Indole-3-carboxylic acid

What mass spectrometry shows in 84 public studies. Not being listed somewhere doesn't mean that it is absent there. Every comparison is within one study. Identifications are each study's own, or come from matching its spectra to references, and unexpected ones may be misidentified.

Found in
- blood plasma (Homo sapiens) [13 studies]
- urine (Homo sapiens) [8 studies]
- blood serum (Mus musculus) [7 studies]
- blood plasma (Mus musculus) [7 studies]
- feces (Mus musculus) [6 studies]
- cecal contents (Mus musculus) [4 studies]
- feces (Homo sapiens) [3 studies]
- heart (Mus musculus) [3 studies]
- whole plant (Arabidopsis thaliana) [2 studies]
- cultured cells (Bacillus subtilis) [2 studies]
- stool (Homo sapiens) [2 studies]
- blood serum (Homo sapiens) [2 studies]
- colon contents (Mus musculus) [2 studies]
- cultured cells (Saccharomyces cerevisiae) [2 studies]
- cultured cells (Amycolatopsis japonicum) [1 study]
- cultured cells (Bacillus amyloliquefaciens) [1 study]
- cauliflower (Brassica oleracea) [1 study]
- whole worm (Caenorhabditis elegans) [1 study]
- cultured cells (Cladosporium cladosporioides) [1 study]
- cultured cells (Cladosporium herbarum) [1 study]
- plant tissue (Clematis chinensis) [1 study]
- mother bulb (Corydalis yanhusuo) [1 study]
- son bulb (Corydalis yanhusuo) [1 study]
- embryo (Danio rerio) [1 study]
- cultured cells (Epicoccum nigrum) [1 study]
- edible part (Glycine max) [1 study]
- blood serum (Homo sapiens with Plasmodium falciparum) [1 study]
- liver (Homo sapiens) [1 study]
- jejunum lumen (Homo sapiens) [1 study]
- HT-1080 cells (Homo sapiens) [1 study]
- intestinal lumen (Homo sapiens) [1 study]
- blood (Homo sapiens) [1 study]
- MIA PaCa-2 cells (Homo sapiens) [1 study]
- IMR-90 cells (Homo sapiens) [1 study]
- lung (Mus musculus) [1 study]
- blood plasma (Mus musculus with Plasmodium chabaudi) [1 study]
- cecum (Mus musculus with Escherichia coli) [1 study]
- hematopoietic stem and progenitor cells (Mus musculus) [1 study]
- CD8+ T cells (Mus musculus) [1 study]
- colon mucosa (Mus musculus) [1 study]
- stomach contents (Mus musculus) [1 study]
- proximal small intestine contents (Mus musculus) [1 study]
- mid small intestine contents (Mus musculus) [1 study]
- distal small intestine contents (Mus musculus) [1 study]
- brain (Mus musculus) [1 study]
- liver (Mus musculus) [1 study]
- feces (Mus musculus with Limosilactobacillus reuteri) [1 study]
- extensor digitorum longus muscle (Mus musculus) [1 study]
- soleus muscle (Mus musculus) [1 study]
- edible part (Ocimum basilicum) [1 study]
- dried herb (Origanum vulgare) [1 study]
- flag leaf (Oryza sativa) [1 study]
- leaf (Oryza sativa) [1 study]
- rumen fluid (Ovis aries) [1 study]
- cultured cells (Pseudomonas aeruginosa) [1 study]
- several tissues (Raphanus sativus) [1 study]
- blood plasma (Rattus norvegicus) [1 study]
- cultured cells (Streptomyces clavuligerus) [1 study]
- algae extract (Synechococcus sp.) [1 study]
- tadpole (Xenopus tropicalis) [1 study]
- whole tadpole (Xenopus tropicalis) [1 study]
- algae (algae (species not stated)) [1 study]
- ocean sediment (microbial community) [1 study]
- sewage sludge (microbial community) [1 study]

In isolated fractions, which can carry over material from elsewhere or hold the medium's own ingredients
- culture medium (Caenorhabditis elegans) [1 study]
- cardiac fibroblasts, culture medium (Homo sapiens) [1 study]
- culture medium (Mus musculus) [1 study]

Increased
- met6 knockout Saccharomyces cerevisiae CEN.PK cells | 4 h methionine removal vs 0 h (methionine-supplemented) | 7.9-fold (n=3)
- met6 knockout Saccharomyces cerevisiae CEN.PK cells | 15 h methionine removal vs 0 h (methionine-supplemented) | 7.9-fold (n=3)
- SAM1 SAM2 double-knockout Saccharomyces cerevisiae cells (CEN.PK) | 6 h after SAM withdrawal vs 0 h | 2.6-fold (n=3)

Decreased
- blood plasma of healthy omnivorous adult women | 4-day vegetarian diet vs habitual omnivorous diet | 1.8-fold (n=35)
- blood plasma of male C57BL/6 mice | high-fat diet for 10 weeks vs chow diet, both in adult mice | 7.3-fold (n=10)
- serum of male C57BL/6 STAM-model mice at 7 weeks of age | STZ plus high-fat diet (STAM) vs control at 7 weeks of age | 1.9-fold (n=5)
- feces of female C57BL/6J mice bearing subcutaneous tumors | high-cellulose purified diet with 8% inulin vs low-fiber purified diet, both with anti-PD-1 | 1.8-fold (n=6)
- human HT1080 cells | ML162 (10 µM, 2 h) vs DMSO | 2.2-fold (n=3)
- human HT1080 cells | RSL3 (10 µM, 2 h) vs DMSO | 2.1-fold (n=3)